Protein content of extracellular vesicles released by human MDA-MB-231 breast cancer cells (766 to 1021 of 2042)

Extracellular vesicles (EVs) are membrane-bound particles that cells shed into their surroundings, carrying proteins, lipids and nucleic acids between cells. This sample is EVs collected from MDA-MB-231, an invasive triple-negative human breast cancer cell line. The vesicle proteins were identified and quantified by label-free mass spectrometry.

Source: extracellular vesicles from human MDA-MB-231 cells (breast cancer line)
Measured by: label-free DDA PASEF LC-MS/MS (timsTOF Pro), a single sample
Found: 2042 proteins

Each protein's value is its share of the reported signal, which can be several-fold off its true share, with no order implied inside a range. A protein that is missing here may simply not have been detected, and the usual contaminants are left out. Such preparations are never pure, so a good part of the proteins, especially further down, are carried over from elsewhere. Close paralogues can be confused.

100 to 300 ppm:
gene,protein,known location
ABCF1,ATP-binding cassette sub-family F member 1,cytoplasm and nucleus
ACADVL,"Very long-chain specific acyl-CoA dehydrogenase, mitochondrial",mitochondrion
ACO2,"Aconitate hydratase, mitochondrial",mitochondrion
ADAMTS13,A disintegrin and metalloproteinase with thrombospondin motifs 13,secreted
ADH5,Alcohol dehydrogenase class-3,cytoplasm
ADK,Adenosine kinase,nucleus and cytoplasm
AHSA1,Activator of 90 kDa heat shock protein ATPase homolog 1,cytoplasm and cytosol
AKR1B1,Aldo-keto reductase family 1 member B1,cytoplasm
ALDH18A1,Delta-1-pyrroline-5-carboxylate synthase,mitochondrion
ANPEP,Aminopeptidase N,cell membrane
AP1B1,AP-1 complex subunit beta-1,Golgi and cytoplasmic vesicle
AP2M1,AP-2 complex subunit mu,cell membrane and membrane
ARF5,ADP-ribosylation factor 5,Golgi and cytoplasm
ATP2A1,Sarcoplasmic/endoplasmic reticulum calcium ATPase 1,endoplasmic reticulum and sarcoplasmic reticulum membrane
ATP2B1,Plasma membrane calcium-transporting ATPase 1,cell membrane and basolateral cell membrane
ATP2B4,Plasma membrane calcium-transporting ATPase 4,cell membrane and cell projection
ATP6V0A1,V-type proton ATPase 116 kDa subunit a 1,cytoplasmic vesicle and clathrin-coated vesicle membrane
BAG2,BAG family molecular chaperone regulator 2,
BAG6,Large proline-rich protein BAG6,cytoplasm and cytosol
BCAP31,B-cell receptor-associated protein 31,endoplasmic reticulum
BOLA2,BolA-like protein 2,cytoplasm and nucleus
BRK1,Protein BRICK1,cytoplasm and cytoskeleton
C4B,Complement C4-B,secreted and synapse
CALD1,Caldesmon,cytoplasm and cytoskeleton
CAND1,Cullin-associated NEDD8-dissociated protein 1,cytoplasm and nucleus
CAPRIN1,Caprin-1,cytoplasm and cytoplasmic ribonucleoprotein granule
CD151,CD151 antigen,cell membrane
CD55,Complement decay-accelerating factor,cell membrane and secreted
CD81,CD81 antigen,cell membrane and basolateral cell membrane
CD82,CD82 antigen,cell membrane and cytoplasmic vesicle
CEP55,Centrosomal protein of 55 kDa,cytoplasm and cytoskeleton
CES1,Liver carboxylesterase 1,endoplasmic reticulum and cytoplasm
CES1P1,Putative inactive carboxylesterase 4,secreted
COL12A1,Collagen alpha-1(XII) chain,secreted and extracellular space
COL17A1,Collagen alpha-1(XVII) chain,cell junction and hemidesmosome
COPB2,Coatomer subunit beta',cytoplasm and cytosol
COPE,Coatomer subunit epsilon,cytoplasm and Golgi
COPS4,COP9 signalosome complex subunit 4,cytoplasm and nucleus
COPS8,COP9 signalosome complex subunit 8,cytoplasm and nucleus
CORO1C,Coronin-1C,cell membrane and cell projection
COTL1,Coactosin-like protein,cytoplasm and cytoskeleton
COX4I1,"Cytochrome c oxidase subunit 4 isoform 1, mitochondrial",mitochondrion
CPB2,Carboxypeptidase B2,secreted
CPNE2,Copine-2,cytoplasm and nucleus
CPNE8,Copine-8,
CS,"Citrate synthase, mitochondrial",mitochondrion
CTNNB1,Catenin beta-1,cytoplasm and nucleus
CTNND1,Catenin delta-1,cell junction and adherens junction
CTSD,Cathepsin D,lysosome and melanosome
CTTN,Src substrate cortactin,cytoplasm and cytoskeleton
CYC1,"Cytochrome c1, heme protein, mitochondrial",mitochondrion
CYCS,Cytochrome c,mitochondrion
CYFIP1,Cytoplasmic FMR1-interacting protein 1,cytoplasm and perinuclear region
CYRIB,CYFIP-related Rac1 interactor B,membrane and mitochondrion
DBNL,Drebrin-like protein,cytoplasm and cytoskeleton
DCTN1,Dynactin subunit 1,cytoplasm and cytoskeleton
DDAH2,Putative hydrolase DDAH2,cytoplasm and mitochondrion
DDT,D-dopachrome decarboxylase,cytoplasm
DDX21,Nucleolar RNA helicase 2,nucleus and nucleolus
DDX39B,Spliceosome RNA helicase DDX39B,nucleus and cytoplasm
DERA,Deoxyribose-phosphate aldolase,cytoplasm and cytoplasmic granule
DNAJB1,DnaJ homolog subfamily B member 1,cytoplasm and nucleus
DNM1L,Dynamin-1-like protein,cytoplasm and cytosol
DSG2,Desmoglein-2,cell membrane and cell junction
DTYMK,Thymidylate kinase,
DYNLL2,"Dynein light chain 2, cytoplasmic",cytoplasm and cytoskeleton
EHD2,EH domain-containing protein 2,cell membrane and membrane
EIF2S1,Eukaryotic translation initiation factor 2 subunit 1,cytoplasm and stress granule
EIF4G1,Eukaryotic translation initiation factor 4 gamma 1,cytoplasm and nucleus
EIF4G2,Eukaryotic translation initiation factor 4 gamma 2,
EIF4H,Eukaryotic translation initiation factor 4H,cytoplasm and perinuclear region
ELOB,Elongin-B,nucleus
EML2,Echinoderm microtubule-associated protein-like 2,cytoplasm and cytoskeleton
EPS15,Epidermal growth factor receptor substrate 15,cytoplasm and cell membrane
ETFA,"Electron transfer flavoprotein subunit alpha, mitochondrial",mitochondrion
EWSR1,RNA-binding protein EWS,nucleus and cytoplasm
EXOC5,Exocyst complex component 5,cytoplasm and midbody
FABP5,Fatty acid-binding protein 5,cytoplasm and nucleus
FAT1,Protocadherin Fat 1,cell membrane and nucleus
FDPS,Farnesyl pyrophosphate synthase,cytoplasm
FEN1,Flap endonuclease 1,nucleus and nucleolus
FKBP1A,Peptidyl-prolyl cis-trans isomerase FKBP1A,cytoplasm and cytosol
FUBP3,Far upstream element-binding protein 3,nucleus
FXR1,RNA-binding protein FXR1,cytoplasm and cytoplasmic ribonucleoprotein granule
GALK1,Galactokinase,
GCN1,Stalled ribosome sensor GCN1,cytoplasm
GDI1,Rab GDP dissociation inhibitor alpha,cytoplasm and Golgi
GLIPR2,Golgi-associated plant pathogenesis-related protein 1,Golgi
GLUD1,"Glutamate dehydrogenase 1, mitochondrial",mitochondrion and endoplasmic reticulum
GMPS,GMP synthase [glutamine-hydrolyzing],cytoplasm and cytosol
GNB4,Guanine nucleotide-binding protein subunit beta-4,
GNG12,Guanine nucleotide-binding protein G(I)/G(S)/G(O) subunit gamma-12,cell membrane
GOT2,"Aspartate aminotransferase, mitochondrial",mitochondrion and cell membrane
GPRC5A,Retinoic acid-induced protein 3,cell membrane and cytoplasmic vesicle membrane
GPX3,Glutathione peroxidase 3,secreted
GRB2,Growth factor receptor-bound protein 2,nucleus and cytoplasm
GRPEL1,"GrpE protein homolog 1, mitochondrial",mitochondrion
GSTM3,Glutathione S-transferase Mu 3,cytoplasm
GTPBP4,GTP-binding protein 4,nucleus and nucleolus
HK2,Hexokinase-2,mitochondrion and cytoplasm
HNRNPAB,Heterogeneous nuclear ribonucleoprotein A/B,nucleus and cytoplasm
HNRNPD,Heterogeneous nuclear ribonucleoprotein D0,nucleus and cytoplasm
HNRNPR,Heterogeneous nuclear ribonucleoprotein R,nucleus and microsome
HPRT1,Hypoxanthine-guanine phosphoribosyltransferase,cytoplasm
HSD17B10,3-hydroxyacyl-CoA dehydrogenase type-2,mitochondrion
HSD17B11,Estradiol 17-beta-dehydrogenase 11,endoplasmic reticulum and lipid droplet
HSD17B12,Very-long-chain 3-oxoacyl-CoA reductase,endoplasmic reticulum
IARS1,"Isoleucine--tRNA ligase, cytoplasmic",cytoplasm and cytosol
IDH3A,"Isocitrate dehydrogenase [NAD] subunit alpha, mitochondrial",mitochondrion
IDH3B,"Isocitrate dehydrogenase [NAD] subunit beta, mitochondrial",mitochondrion
IFIT1,Antiviral innate immune response effector IFIT1,cytoplasm
IGFALS,Insulin-like growth factor-binding protein complex acid labile subunit,secreted and extracellular space
IKBIP,Inhibitor of nuclear factor kappa-B kinase-interacting protein,endoplasmic reticulum
IPO5,Importin-5,cytoplasm and nucleus
JUP,Junction plakoglobin,cell junction and adherens junction
KIF11,Kinesin-like protein KIF11,cytoplasm and cytoskeleton
KTN1,Kinectin,endoplasmic reticulum
LAMA5,Laminin subunit alpha-5,secreted and extracellular space
LCP1,Plastin-2,cytoplasm and cytoskeleton
LMAN2,Vesicular integral-membrane protein VIP36,endoplasmic reticulum and Golgi
LMNB1,Lamin-B1,nucleus
LNPEP,Leucyl-cystinyl aminopeptidase,cell membrane and secreted
LRRC59,Leucine-rich repeat-containing protein 59,microsome membrane and endoplasmic reticulum
LTA4H,Leukotriene A-4 hydrolase,cytoplasm
LYN,Tyrosine-protein kinase Lyn,cell membrane and nucleus
MAP4,Microtubule-associated protein 4,cytoplasm and cytoskeleton
MARS1,"Methionine--tRNA ligase, cytoplasmic",cytoplasm and cytosol
MASP1,Mannan-binding lectin serine protease 1,secreted
MCM3,DNA replication licensing factor MCM3,nucleus and chromosome
MCM7,DNA replication licensing factor MCM7,nucleus and chromosome
MLEC,Malectin,endoplasmic reticulum
MPST,3-mercaptopyruvate sulfurtransferase,cytoplasm and mitochondrion
MYCBP,c-Myc-binding protein,cytoplasm and nucleus
MYDGF,Myeloid-derived growth factor,secreted and endoplasmic reticulum
NAMPT,Nicotinamide phosphoribosyltransferase,nucleus and cytoplasm
NANS,N-acetylneuraminate-9-phosphate synthase,
NAPB,Beta-soluble NSF attachment protein,membrane
NAPG,Gamma-soluble NSF attachment protein,membrane and Golgi
NARS1,"Asparagine--tRNA ligase, cytoplasmic",cytoplasm
NCAPD2,Condensin complex subunit 1,nucleus and cytoplasm
NDUFAB1,"Acyl carrier protein, mitochondrial",mitochondrion
NEDD4,E3 ubiquitin-protein ligase NEDD4,cytoplasm and nucleus
NIBAN2,Protein Niban 2,cytoplasm and cytosol
NUTF2,Nuclear transport factor 2,cytoplasm and cytosol
OAT,"Ornithine aminotransferase, mitochondrial",mitochondrion
PABPC4,Polyadenylate-binding protein 4,cytoplasm
PACSIN2,Protein kinase C and casein kinase substrate in neurons protein 2,cytoplasm and cytoskeleton
PAFAH1B1,Platelet-activating factor acetylhydrolase IB subunit beta,cytoplasm and cytoskeleton
PAPSS2,Bifunctional 3'-phosphoadenosine 5'-phosphosulfate synthase 2,
PCBP3,Poly(rC)-binding protein 3,cytoplasm
PCNA,Proliferating cell nuclear antigen,nucleus
PDHA2,"Pyruvate dehydrogenase E1 component subunit alpha, testis-specific form, mitochondrial",mitochondrion
PDHB,"Pyruvate dehydrogenase E1 component subunit beta, mitochondrial",mitochondrion
PEF1,Peflin,cytoplasm and endoplasmic reticulum
PFDN2,Prefoldin subunit 2,nucleus and cytoplasm
PFN2,Profilin-2,cytoplasm and cytoskeleton
PHEX,Phosphate-regulating neutral endopeptidase PHEX,cell membrane
PHGDH,D-3-phosphoglycerate dehydrogenase,
PLIN3,Perilipin-3,lipid droplet and endosome membrane
PLOD3,Multifunctional procollagen lysine hydroxylase and glycosyltransferase LH3,rough endoplasmic reticulum and endoplasmic reticulum
PLXNB2,Plexin-B2,cell membrane
POSTN,Periostin,Golgi and secreted
PPP6C,Serine/threonine-protein phosphatase 6 catalytic subunit,mitochondrion and cytoplasm
PRPS1,Ribose-phosphate pyrophosphokinase 1,
PSAP,Prosaposin,lysosome and secreted
PSMA1,Proteasome subunit alpha type-1,cytoplasm and nucleus
PSMA3,Proteasome subunit alpha type-3,cytoplasm and nucleus
PSMA8,Proteasome subunit alpha-type 8,nucleus
PSMB3,Proteasome subunit beta type-3,cytoplasm and nucleus
PSMB4,Proteasome subunit beta type-4,cytoplasm and nucleus
PSMD10,26S proteasome non-ATPase regulatory subunit 10,cytoplasm and nucleus
PSMD8,26S proteasome non-ATPase regulatory subunit 8,
PSPC1,Paraspeckle component 1,nucleus and nucleolus
PTGFRN,Prostaglandin F2 receptor negative regulator,endoplasmic reticulum and Golgi
PYGB,"Glycogen phosphorylase, brain form",
RAB13,Ras-related protein Rab-13,cell membrane and cytoplasmic vesicle membrane
RAB8B,Ras-related protein Rab-8B,cell membrane and cytoplasmic vesicle
RALY,RNA-binding protein Raly,nucleus
RBBP7,Histone-binding protein RBBP7,nucleus
RBM14,RNA-binding protein 14,nucleus and nucleolus
RHEB,GTP-binding protein Rheb,endomembrane system and lysosome
RPL27,Large ribosomal subunit protein eL27,cytoplasm and cytosol
RPL6,Large ribosomal subunit protein eL6,cytoplasm and cytosol
RPS20,Small ribosomal subunit protein uS10,cytoplasm
RPS25,Small ribosomal subunit protein eS25,cytoplasm
RPS7,Small ribosomal subunit protein eS7,cytoplasm and cytoskeleton
RRAS,Ras-related protein R-Ras,cell membrane
RTRAF,"RNA transcription, translation and transport factor protein",nucleus and cytoplasm
S100A14,Protein S100-A14,cytoplasm
SACM1L,Phosphatidylinositol-3-phosphatase SAC1,endoplasmic reticulum and Golgi
SCRN1,Secernin-1,cytoplasm
SDC4,Syndecan-4,membrane and secreted
SEC11A,Signal peptidase complex catalytic subunit SEC11A,endoplasmic reticulum
SEC23A,Protein transport protein Sec23A,cytoplasmic vesicle and copii-coated vesicle membrane
SEC31A,Protein transport protein Sec31A,cytoplasm and cytoplasmic vesicle
SEC61A1,Protein transport protein Sec61 subunit alpha isoform 1,endoplasmic reticulum
SEPTIN11,Septin-11,cytoplasm and cytoskeleton
SEPTIN6,Septin-6,cytoplasm and cytoskeleton
SERINC1,Serine incorporator 1,endoplasmic reticulum
SF3A3,Splicing factor 3A subunit 3,nucleus
SF3B3,Splicing factor 3B subunit 3,nucleus
SGTA,Small glutamine-rich tetratricopeptide repeat-containing protein alpha,cytoplasm and nucleus
SH3GL1,Endophilin-A2,cytoplasm and early endosome membrane
SKP1,S-phase kinase-associated protein 1,
SLC30A1,Proton-coupled zinc antiporter SLC30A1,cell membrane and basolateral cell membrane
SLC44A1,Choline transporter-like protein 1,cell membrane and mitochondrion
SLC4A7,Sodium bicarbonate cotransporter 3,basolateral cell membrane and apical cell membrane
SMARCB1,SWI/SNF-related matrix-associated actin-dependent regulator of chromatin subfamily B member 1,nucleus
SMTN,Smoothelin,cytoplasm and cytoskeleton
SNRPG,Small nuclear ribonucleoprotein G,cytoplasm and cytosol
SNRPGP15,Putative small nuclear ribonucleoprotein G-like protein 15,nucleus
SPAG1,Sperm-associated antigen 1,cytoplasm and dynein axonemal particle
SPCS2,Signal peptidase complex subunit 2,endoplasmic reticulum
SPTB,"Spectrin beta chain, erythrocytic",cytoplasm and cytoskeleton
SRM,Spermidine synthase,
SRPRB,Signal recognition particle receptor subunit beta,endoplasmic reticulum
SRSF7,Serine/arginine-rich splicing factor 7,nucleus and cytoplasm
SSBP1,"Single-stranded DNA-binding protein, mitochondrial",mitochondrion
SSR4,Translocon-associated protein subunit delta,endoplasmic reticulum
SSRP1,FACT complex subunit SSRP1,nucleus and nucleolus
STAT3,Signal transducer and activator of transcription 3,cytoplasm and nucleus
STXBP3,Syntaxin-binding protein 3,cytoplasm and cytosol
SYNCRIP,Heterogeneous nuclear ribonucleoprotein Q,cytoplasm and microsome
TAOK3,Serine/threonine-protein kinase TAO3,cytoplasm and cell membrane
TCOF1,Treacle protein,nucleus and nucleolus
TGFBI,Transforming growth factor-beta-induced protein ig-h3,secreted and extracellular space
TIMM44,Mitochondrial import inner membrane translocase subunit TIM44,mitochondrion
TM9SF2,Transmembrane 9 superfamily member 2,endosome membrane and Golgi
TM9SF3,Transmembrane 9 superfamily member 3,membrane
TMEM165,Putative divalent cation/proton antiporter TMEM165,Golgi
TMEM33,Transmembrane protein 33,endoplasmic reticulum and melanosome
TMEM43,Transmembrane protein 43,endoplasmic reticulum and nucleus
TNC,Tenascin,secreted and extracellular space
TOMM34,Mitochondrial import receptor subunit TOM34,cytoplasm and mitochondrion
TOP1,DNA topoisomerase 1,nucleus and nucleolus
TPBG,Trophoblast glycoprotein,cell membrane
TRIM25,E3 ubiquitin/ISG15 ligase TRIM25,cytoplasm and stress granule
TTLL12,Tubulin--tyrosine ligase-like protein 12,cytoplasm and midbody
TUBB2A,Tubulin beta-2A chain,cytoplasm and cytoskeleton
TUBB6,Tubulin beta-6 chain,cytoplasm and cytoskeleton
TWF2,Twinfilin-2,cytoplasm and cytoskeleton
TXNDC17,Thioredoxin domain-containing protein 17,cytoplasm
U2AF1,Splicing factor U2AF 35 kDa subunit,nucleus
U2AF1L5,Splicing factor U2AF 35 kDa subunit-like protein,
UBE2M,NEDD8-conjugating enzyme Ubc12,
UMPS,Uridine 5'-monophosphate synthase,
UROD,Uroporphyrinogen decarboxylase,cytoplasm and cytosol
USP14,Ubiquitin carboxyl-terminal hydrolase 14,cytoplasm and cell membrane
VAMP3,Vesicle-associated membrane protein 3,early endosome membrane and recycling endosome membrane
VDAC3,Non-selective voltage-gated ion channel VDAC3,mitochondrion and membrane
VPS26A,Vacuolar protein sorting-associated protein 26A,cytoplasm and endosome membrane
VPS28,Vacuolar protein sorting-associated protein 28 homolog,cell membrane and late endosome membrane
VPS29,Vacuolar protein sorting-associated protein 29,cytoplasm and membrane
VPS4B,Vacuolar protein sorting-associated protein 4B,late endosome membrane
VTA1,Vacuolar protein sorting-associated protein VTA1 homolog,cytoplasm and endosome membrane
YARS1,"Tyrosine--tRNA ligase, cytoplasmic",cytoplasm and nucleus